## 2S,3R-Dihydroxybutyric acid

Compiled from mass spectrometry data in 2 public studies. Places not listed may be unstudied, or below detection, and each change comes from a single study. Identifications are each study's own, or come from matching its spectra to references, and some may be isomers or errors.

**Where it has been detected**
• blood plasma (Mus musculus) — 1 study
• blood plasma (Mus musculus with Plasmodium chabaudi) — 1 study
• blood serum (Mus musculus) — 1 study

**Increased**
• offspring high-fat diet vs control diet, mothers on control diet — serum of adult male C57BL/6J mice — 1.9x (n=7)